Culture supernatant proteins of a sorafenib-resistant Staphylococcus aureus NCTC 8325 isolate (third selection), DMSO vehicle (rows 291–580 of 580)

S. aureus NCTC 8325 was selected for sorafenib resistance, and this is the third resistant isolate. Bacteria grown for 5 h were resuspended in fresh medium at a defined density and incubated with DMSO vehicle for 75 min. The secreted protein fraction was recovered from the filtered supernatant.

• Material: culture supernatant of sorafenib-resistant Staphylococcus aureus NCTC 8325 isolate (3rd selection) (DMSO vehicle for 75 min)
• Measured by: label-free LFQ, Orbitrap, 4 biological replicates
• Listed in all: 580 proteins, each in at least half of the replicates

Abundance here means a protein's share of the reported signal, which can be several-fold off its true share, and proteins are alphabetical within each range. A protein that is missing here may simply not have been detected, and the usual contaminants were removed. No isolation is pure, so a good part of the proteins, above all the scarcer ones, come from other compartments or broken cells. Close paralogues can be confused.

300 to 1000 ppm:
• leuS, Leucine--tRNA ligase [Q2FXH2] — annotated in: cytoplasm
• mgrA, HTH-type transcriptional regulator MgrA [Q2G0B1] — annotated in: cytoplasm

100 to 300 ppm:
• alaS, Alanine--tRNA ligase [Q2FXV9]
• arcC1, Carbamate kinase 1 [Q2FZA9]
• aspS, Aspartate--tRNA ligase [Q2FXU5]
• atpA, ATP synthase subunit alpha [Q2FWE8]
• bipA, Large ribosomal subunit assembly factor BipA [Q2G1Y6]
• carB, Carbamoyl phosphate synthase large chain [Q2FZ72]
• cdr, Coenzyme A disulfide reductase [O52582]
• clpB, Chaperone protein ClpB [Q2FZS8]
• clpL, ATP-dependent Clp protease ATP-binding subunit ClpL [Q2FV74]
• cvfB, Conserved virulence factor B [Q2FYP3]
• cysS, Cysteine--tRNA ligase [Q2G2M6]
• ddl, D-alanine--D-alanine ligase [Q2FWH3]
• def, Peptide deformylase [Q2FZG6]
• deoB, Phosphopentomutase [Q2G227]
• dnaJ, Chaperone protein DnaJ [Q2FXZ3]
• emp, Extracellular matrix protein-binding protein emp [Q2G012]
• fabH, Beta-ketoacyl-[acyl-carrier-protein] synthase III [Q2FZS0]
• fabI, Enoyl-[acyl-carrier-protein] reductase [NADPH] FabI [Q2FZQ3]
• femB, Aminoacyltransferase FemB [Q2FYR1]
• ftsH, ATP-dependent zinc metalloprotease FtsH [Q2G0R0]
• gyrA, DNA gyrase subunit A [Q2G2Q0]
• gyrB, DNA gyrase subunit B [Q2G274]
• hemB, Delta-aminolevulinic acid dehydratase [Q2FXR3]
• hemL2, Glutamate-1-semialdehyde 2,1-aminomutase 2 [Q2G283]
• hslU, ATP-dependent protease ATPase subunit HslU [Q2FZ28]
• hutU, Urocanate hydratase [Q2FVT5]
• infC, Translation initiation factor IF-3 [Q2FXP9]
• isaB, Immunodominant staphylococcal antigen B [Q2FUX3]
• ligA, DNA ligase [Q2G1Y0]
• lukDv, Leucotoxin LukDv [Q2FXB1]
• luxS, S-ribosylhomocysteine lyase [Q2FWC3]
• map, Methionine aminopeptidase [Q2FX05]
• msrB, Peptide methionine sulfoxide reductase MsrB [P0A088]
• msrR, Regulatory protein MsrR [Q7BHL7]
• murC, UDP-N-acetylmuramate--L-alanine ligase [Q2FXJ0]
• murD, UDP-N-acetylmuramoylalanine--D-glutamate ligase [Q2FZ92]
• nadE, NH(3)-dependent NAD(+) synthetase [Q2G236]
• nfo, Probable endonuclease 4 [Q2FY16]
• panB, 3-methyl-2-oxobutanoate hydroxymethyltransferase [Q2FV21]
• parC, DNA topoisomerase 4 subunit A [Q2FYS4]
• pgcA, Phosphoglucomutase [Q2FVC1]
• plsX, Phosphate acyltransferase [Q2FZ55]
• prfA, Peptide chain release factor 1 [Q2FWE0]
• proS, Proline--tRNA ligase [Q2G1Z4]
• prs, Ribose-phosphate pyrophosphokinase [Q2G0S2]
• psuG, Pseudouridine-5'-phosphate glycosidase [Q2G163]
• purA, Adenylosuccinate synthetase [Q2G1S3]
• purB, Adenylosuccinate lyase [Q2G2S0]
• pyrC, Dihydroorotase [Q2FZ74]
• pyrH, Uridylate kinase [Q2FZ22]
• recA, Protein RecA [Q2FZ09]
• rpoE, Probable DNA-directed RNA polymerase subunit delta [Q2FWD0]
• rsbV, Anti-sigma-B factor antagonist [P60070]
• rsbW, Serine-protein kinase RsbW [Q2FWJ3]
• SAOUHSC_00086, Diacetyl reductase [(S)-acetoin forming] [Q2G1M1]
• SAOUHSC_00106, DNA-binding protein [Q2G1L6]
• SAOUHSC_00181, Xylose isomerase-like TIM barrel domain-containing protein [Q2G1E4]
• SAOUHSC_00228, Glycosyltransferase family 2 protein [Q2G1B7]
• SAOUHSC_00356, PepSY domain-containing protein [Q2G105]
• SAOUHSC_00362, NDxxF motif lipoprotein [Q2G0Z9]
• SAOUHSC_00369, DNA-binding protein [Q2G0Z2]
• SAOUHSC_00408, Uncharacterized protein [Q2G0W6]
• SAOUHSC_00426, Lipoprotein [Q2G0V0]
• SAOUHSC_00485, Hypoxanthine phosphoribosyltransferase [Q2G0R1]
• SAOUHSC_00535, Uncharacterized epimerase/dehydratase SAOUHSC_00535 [Q2G0M5]
• SAOUHSC_00562, pyridoxal kinase [Q2G0J8]
• SAOUHSC_00603, NADP-dependent oxidoreductase domain-containing protein [Q2G0G6]
• SAOUHSC_00655, DhaK domain-containing protein [Q2G1Z0]
• SAOUHSC_00656, phosphoenolpyruvate--glycerone phosphotransferase [Q2G0E9]
• SAOUHSC_00675, Probable transcriptional regulatory protein SAOUHSC_00675 [Q2G0D0]
• SAOUHSC_00743, ribonucleoside-diphosphate reductase [Q2G077]
• SAOUHSC_00847, ABC transporter, ATP-binding protein, putative [Q2FZY7]
• SAOUHSC_00848, Fe-S cluster assembly protein SufD [Q2FZY6]
• SAOUHSC_00879, Leucine aminopeptidase 3, chloroplastic [Q2FZV6]
• SAOUHSC_00891, Putative peptidyl-prolyl cis-trans isomerase [Q2FZU9]
• SAOUHSC_01005, Pesticidal crystal protein Cry22Aa Ig-like domain-containing protein [Q2FZJ7]
• SAOUHSC_01028, Phosphocarrier protein HPr [Q2FZH6]
• SAOUHSC_01054, UPF0637 protein SAOUHSC_01054 [Q2G2G7]
• SAOUHSC_01104, succinate dehydrogenase [Q2FZC8]
• SAOUHSC_01135, Beta-class phenol-soluble modulin [Q2FZA4]
• SAOUHSC_01138, Uncharacterized N-acetyltransferase SAOUHSC_01138 [Q2FZA1]
• SAOUHSC_01158, DivIVA domain-containing protein [Q2FZ83]
• SAOUHSC_01180, Lipoprotein [Q2G264]
• SAOUHSC_01187, Serine/threonine-protein kinase PrkC [Q2FZ64]
• SAOUHSC_01193, Uncharacterized protein SAOUHSC_01193 [Q2FZ58]
• SAOUHSC_01332, CAP domain-containing protein [Q2FYU2]
• SAOUHSC_01365, Uncharacterized protein [Q2FYS0]
• SAOUHSC_01383, Oligopeptidase F [Q2FYQ2]
• SAOUHSC_01392, ABC transporter, ATP-binding protein, putative [Q2FYP2]
• SAOUHSC_01427, Probable CtpA-like serine protease [Q2FYL3]
• SAOUHSC_01499, Uncharacterized protein [Q2FYF3]
• SAOUHSC_01623, Biotin carboxylase [Q2FY43]
• SAOUHSC_01624, Biotin carboxyl carrier protein of acetyl-CoA carboxylase [Q2FY42]
• SAOUHSC_01646, Glucokinase [Q2FY27]
• SAOUHSC_01759, Cell shape-determining protein MreC [Q2FXS6]
• SAOUHSC_01782, Nudix hydrolase domain-containing protein [Q2FXQ3]
• SAOUHSC_01794, Glyceraldehyde-3-phosphate dehydrogenase [Q2FXP2]
• SAOUHSC_01797, DNA polymerase [Q2FXN9]
• SAOUHSC_01838, Serine protease HtrA-like [Q2FXJ6]
• SAOUHSC_01852, Chorismate mutase domain-containing protein [Q2G248]
• SAOUHSC_01861, Glutamyl aminopeptidase [Q2FXI5]
• SAOUHSC_01907, NADP-dependent oxidoreductase domain-containing protein [Q2FXE2]
• SAOUHSC_01968, HIT domain-containing protein [Q2G2F0]
• SAOUHSC_01979, HTH cro/C1-type domain-containing protein [Q2FX98]
• SAOUHSC_02027, SLT orf 129-like protein [Q2FX70]
• SAOUHSC_02035, Conserved hypothetical phage protein [Q2FX63]
• SAOUHSC_02036, Phage structural protein, putative [Q2FX62]
• SAOUHSC_02072, Conserved hypothetical phage protein [Q2FX33]
• SAOUHSC_02080, Bacteriophage L54a, antirepressor, putative [Q2FX25]
• SAOUHSC_02121, CamS family sex pheromone protein [Q2FWY6]
• SAOUHSC_02133, Nicotinate phosphoribosyltransferase [Q2G235]
• SAOUHSC_02143, Uncharacterized protein SAOUHSC_02143 [Q2FWX8]
• SAOUHSC_02158, Aminotransferase class I/classII large domain-containing protein [Q2FWW3]
• SAOUHSC_02425, UPF0457 protein SAOUHSC_02425 [Q2FW79]
• SAOUHSC_02430, ABC transporter periplasmic binding protein, putative [Q2FW75]
• SAOUHSC_02447, Enoyl reductase (ER) domain-containing protein [Q2G2D7]
• SAOUHSC_02549, Molybdenum ABC transporter, periplasmic molybdate-binding protein [Q2FVX4]
• SAOUHSC_02554, Fe/B12 periplasmic-binding domain-containing protein [Q2FVW9]
• SAOUHSC_02580, N-acetylmuramoyl-L-alanine amidase, putative [Q2FVW2]
• SAOUHSC_02583, Transcriptional regulator, putative [Q2FVV8]
• SAOUHSC_02724, Uncharacterized protein [Q2FVI6]
• SAOUHSC_02827, Uncharacterized protein [Q2FVA6]
• SAOUHSC_02859, 3-hydroxy-3-methylglutaryl coenzyme A reductase [Q2FV77]
• SAOUHSC_02929, Putative long chain fatty acid-CoA ligase VraA [Q2FV14]
• sarA, Transcriptional regulator SarA [Q2G2U9]
• sasG, Surface protein G [Q2G2B2]
• scdA, Iron-sulfur cluster repair protein ScdA [P72360]
• sceD, Probable transglycosylase SceD [Q2FWF8]
• sepF, Cell division protein SepF [Q2FZ86]
• spoVG, Putative septation protein SpoVG [Q2G0S5]
• srrA, Transcriptional regulatory protein SrrA [Q2FY79]
• ssl1, Staphylococcal superantigen-like 1 [Q2G0X9]
• tarJ, Ribulose-5-phosphate reductase 1 [Q2G1B9]
• tdcB, L-threonine dehydratase catabolic TdcB [Q2FYJ3]
• trmFO, Methylenetetrahydrofolate--tRNA-(uracil-5-)-methyltransferase TrmFO [Q2FZ31]
• trpS, Tryptophan--tRNA ligase [Q2FZQ7]
• tyrS, Tyrosine--tRNA ligase [Q2FXJ5]
• ychF, Ribosome-binding ATPase YchF [Q2G115]
• zwf, Glucose-6-phosphate 1-dehydrogenase [Q2FY66]

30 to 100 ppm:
• accD, Acetyl-coenzyme A carboxylase carboxyl transferase subunit beta [Q2FXM6]
• aldH1, 4,4'-diaponeurosporen-aldehyde dehydrogenase [Q2FWX9]
• alr1, Alanine racemase 1 [Q9ZAH5]
• apt, Adenine phosphoribosyltransferase [Q2FXU0]
• arcC2, Carbamate kinase 2 [Q7X2S2]
• atpG, ATP synthase gamma chain [Q2FWE9]
• cpfC, Coproporphyrin III ferrochelatase [Q2FXA4]
• cshA, DEAD-box ATP-dependent RNA helicase CshA [Q2FWH5]
• dagK, Diacylglycerol kinase [Q2FWZ2]
• der, GTPase Der [Q2FYG0]
• drp35, Lactonase drp35 [Q2FUS8]
• esxA, Type VII secretion system extracellular protein A [Q2G189]
• ezrA, Septation ring formation regulator EzrA [Q2FXK8]
• femA, Aminoacyltransferase FemA [Q2FYR2]
• femX, Lipid II:glycine glycyltransferase [Q2FVZ4]
• floA, Flotillin-like protein FloA [Q2FXZ9]
• flr, FPRL1 inhibitory protein [Q2FZC0]
• fmt, Methionyl-tRNA formyltransferase [Q2FZ68]
• folE2, GTP cyclohydrolase FolE2 [Q2G0L1]
• ftsL, Cell division protein FtsL [Q2FZ95]
• ftsY, Signal recognition particle receptor FtsY [Q2FZ48]
• glmU, Bifunctional protein GlmU [Q2G0S3]
• gmk, Guanylate kinase [Q2G1U0]
• gpmA, 2,3-bisphosphoglycerate-dependent phosphoglycerate mutase [Q2FVK8]
• gpsA, Glycerol-3-phosphate dehydrogenase [NAD(P)+] [Q2FYG1]
• gpsB, Cell cycle protein GpsB [Q2FYI5]
• gtaB, UTP--glucose-1-phosphate uridylyltransferase [Q2G1T6]
• hemC, Porphobilinogen deaminase [O34090]
• hisS, Histidine--tRNA ligase [Q2FXU4]
• hprK, HPr kinase/phosphorylase [Q2G045]
• hslO, 33 kDa chaperonin [Q2G0Q9]
• hutI, Imidazolonepropionase [Q2FVT6]
• lepA, Elongation factor 4 [Q2FXY7]
• lipM, Octanoyltransferase LipM [Q2FY37]
• lysA, Diaminopimelate decarboxylase [Q2FYN4]
• mnmA, tRNA-specific 2-thiouridylase MnmA [Q2FXV6]
• msrA1, Peptide methionine sulfoxide reductase MsrA 1 [P0A084]
• mtlD, Mannitol-1-phosphate 5-dehydrogenase [Q2FW96]
• mtnN, 5'-methylthioadenosine/S-adenosylhomocysteine nucleosidase [Q2FXX8]
• murA, UDP-N-acetylglucosamine 1-carboxyvinyltransferase [Q2FWD4]
• murB, UDP-N-acetylenolpyruvoylglucosamine reductase [Q2G069]
• nikA, Nickel-binding protein NikA [Q2G2P5]
• obg, GTPase Obg [Q2FXT1]
• parE, DNA topoisomerase 4 subunit B [Q2FYS5]
• pflA, Pyruvate formate-lyase-activating enzyme [Q2G1D7]
• proC, Pyrroline-5-carboxylate reductase [Q2FY68]
• purD, Phosphoribosylamine--glycine ligase [Q2FZI5]
• pxpA, 5-oxoprolinase subunit A [Q2FXX2]
• pyrR, Bifunctional protein PyrR [Q2FZ77]
• rbsK, Ribokinase [Q2G1A6]
• rex, Redox-sensing transcriptional repressor Rex [Q2FWL6]
• ribH, 6,7-dimethyl-8-ribityllumazine synthase [Q2FXG2]
• rimM, Ribosome maturation factor RimM [Q2FZ44]
• rlmN, Probable dual-specificity RNA methyltransferase RlmN [Q2FZ66]
• rnr, Ribonuclease R [Q2G024]
• rpiA, Ribose-5-phosphate isomerase A [Q2FVT0]
• rpmE2, Large ribosomal subunit protein bL31B [Q2FWD8]
• rqcP, RQC P-site tRNA stabilizing factor [Q2G0R5]
• rsmH, Ribosomal RNA small subunit methyltransferase H [P60393]
• SAOUHSC_00023, Regulatory protein YycH-like domain-containing protein [Q2G2U2]
• SAOUHSC_00158, PTS system MurNAc-GlcNAc-specific EIIBC component [Q2G1G5]
• SAOUHSC_00196, enoyl-CoA hydratase [Q2G1C9]
• SAOUHSC_00197, Glutaryl-CoA dehydrogenase [Q2G1C8]
• SAOUHSC_00406, Cytosolic protein [Q2G0W8]
• SAOUHSC_00452, Protein from nitrogen regulatory protein P-II (GLNB) family [Q2G229]
• SAOUHSC_00542, Cof-type HAD-IIB family hydrolase [Q2G0L8]
• SAOUHSC_00616, AB hydrolase-1 domain-containing protein [Q2G0F3]
• SAOUHSC_00669, DUF47 domain-containing protein [Q2G0D6]
• SAOUHSC_00710, N-acetylglucosamine-6-phosphate deacetylase [Q2G2U0]
• SAOUHSC_00712, NADP-dependent oxidoreductase domain-containing protein [Q2G2T8]
• SAOUHSC_00844, Lipoprotein [Q2FZZ0]
• SAOUHSC_00849, Cysteine desulfurase [Q2FZY5]
• SAOUHSC_00875, Type II NADH:quinone oxidoreductase [Q2FZW0]
• SAOUHSC_00893, FMN oxidoreductase, putative [Q2FZU7]
• SAOUHSC_01084, Heme ABC transporter permease [Q2FZE7]
• SAOUHSC_01125, Staphylococcal/Streptococcal toxin beta-grasp domain-containing protein [Q2FZB2]
• SAOUHSC_01255, Peptidase M16 C-terminal domain-containing protein [Q2FZ16]
• SAOUHSC_01256, Insulinase family protein [Q2FZ15]
• SAOUHSC_01282, Glutathione peroxidase [Q2FYZ0]
• SAOUHSC_01323, Cof-type HAD-IIB family hydrolase [Q2FYV1]
• SAOUHSC_01324, Uncharacterized protein [Q2FYV0]
• SAOUHSC_01349, Uncharacterized protein SAOUHSC_01349 [Q2FYS7]
• SAOUHSC_01408, TelA-like protein SAOUHSC_01408 [Q2FYM7]
• SAOUHSC_01433, DegV family protein [Q2FYK7]
• SAOUHSC_01436, Bacilliredoxin SAOUHSC_01436 [Q2FYK4]
• SAOUHSC_01460, THUMP domain-containing protein [Q2FYI6]
• SAOUHSC_01497, asparaginase [Q2FYF4]
• SAOUHSC_01575, Helix-turn-helix domain protein [Q2FY89]
• SAOUHSC_01587, Pseudouridine synthase [Q2FY78]
• SAOUHSC_01601, Alpha-amylase [Q2FY64]
• SAOUHSC_01606, Peptidase T, putative [Q2FY59]
• SAOUHSC_01611, Dihydrolipoamide acetyltransferase component of pyruvate dehydrogenase complex [Q2FY54]
• SAOUHSC_01612, Pyruvate dehydrogenase E1 component subunit beta [Q2FY53]
• SAOUHSC_01613, 2-oxoisovalerate dehydrogenase subunit alpha [Q2FY52]
• SAOUHSC_01648, Uncharacterized protein [Q2FY25]
• SAOUHSC_01673, PhoH-like protein [Q2FY01]
• SAOUHSC_01679, Threonylcarbamoyladenosine tRNA methylthiotransferase MtaB [Q2FXZ6]
• SAOUHSC_01710, Acetyl-CoA carboxylase, biotin carboxyl carrier protein, putative [Q2FXX0]
• SAOUHSC_01802, citrate synthase (unknown stereospecificity) [Q2FXN3]
• SAOUHSC_01828, GAF domain protein [Q2FXK7]
• SAOUHSC_01846, Putative long chain fatty acid-CoA ligase VraA [Q2G294]
• SAOUHSC_01855, UPF0478 protein SAOUHSC_01855 [Q2G247]
• SAOUHSC_01860, Thioredoxin domain-containing protein [Q2FXI6]
• SAOUHSC_01895 [Q2FXF4]
• SAOUHSC_01908, NERD domain-containing protein [Q2G1W5]
• SAOUHSC_01949, Leader peptide-processing serine protease [Q2FXB6]
• SAOUHSC_01973, HD domain-containing protein [Q2G2T1]
• SAOUHSC_02048, Phage portal protein, SPP1 family [Q2FX52]
• SAOUHSC_02062, Helix-turn-helix DNA binding protein [Q2FX38]
• SAOUHSC_02064, Phi ETA orf 25-like protein [Q2FX36]
• SAOUHSC_02069, Phi PV83 orf 20-like protein [Q2FUP6]
• SAOUHSC_02074, Phi PVL orf 39-like protein [Q2FX31]
• SAOUHSC_02220, Phi ETA orf 18-like protein [Q2FWR0]
• SAOUHSC_02297, S1 RNA binding domain protein [Q2FWJ5]
• SAOUHSC_02363, Putative aldehyde dehydrogenase [Q2FWD6]
• SAOUHSC_02383, EVE domain-containing protein [Q2FWB5]
• SAOUHSC_02396, Cof-type HAD-IIB family hydrolase [Q2FWA2]
• SAOUHSC_02406, YbbR-like domain-containing protein [Q2FW93]
• SAOUHSC_02417, Iron-sulfur cluster carrier protein [Q2FW86]
• SAOUHSC_02448, Alpha/beta hydrolase [Q2G2D6]
• SAOUHSC_02542, Molybdopterin molybdenumtransferase [Q2FVY0]
• SAOUHSC_02544, Molybdenum cofactor biosynthesis protein B [Q2FVX8]
• SAOUHSC_02568, YokE-like PH domain-containing protein [Q2G270]
• SAOUHSC_02574, 6-phosphogluconate dehydrogenase, decarboxylating [Q2G1W0]
• SAOUHSC_02582, Putative formate dehydrogenase SAOUHSC_02582 [Q2FVV9]
• SAOUHSC_02604, SDR family oxidoreductase [Q2FVT8]
• SAOUHSC_02650, Uncharacterized lipoprotein SAOUHSC_02650 [Q2FVQ2]
• SAOUHSC_02683, Assimilatory nitrite reductase [NAD(P)H], small subunit, putative [Q2FVL9]
• SAOUHSC_02690, ZinT domain-containing protein [Q2G1U8]
• SAOUHSC_02755, Uncharacterized protein [Q2FVF9]
• SAOUHSC_02791, 8-oxo-dGTP diphosphatase [Q2FVC2]
• SAOUHSC_02830, D-lactate dehydrogenase [Q2FVA3]
• SAOUHSC_02980, Isochorismatase-like domain-containing protein [Q2G220]
• SAOUHSC_03022, UPF0312 protein SAOUHSC_03022 [Q2FUS9]
• secA1, Protein translocase subunit SecA 1 [O06446]
• sigA, RNA polymerase sigma factor SigA [P0A0J0]
• srtA, Sortase A [Q2FV99]
• ssl7, Staphylococcal superantigen-like 7 [Q2G2Y0]
• tarL, Teichoic acid ribitol-phosphate polymerase TarL [Q2G1B8]
• tgt, Queuine tRNA-ribosyltransferase [Q2FXT6]
• thyA, Thymidylate synthase [Q2FYK5]
• uvrA, UvrABC system protein A [Q2G046]
• vraR, Response regulator protein VraR [Q2FX09]

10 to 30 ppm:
• cshB, DEAD-box ATP-dependent RNA helicase CshB [Q2FY15]
• rplP, Large ribosomal subunit protein uL16 [Q2FW13]
• SAOUHSC_00838, DUF1963 domain-containing protein [Q2FZZ6]
• SAOUHSC_00963, Lipoate--protein ligase [Q2FZN7]
• SAOUHSC_02579, FAD-binding domain-containing protein [Q2FVW3]
• SAOUHSC_02912, PhnB-like domain-containing protein [Q2FV27]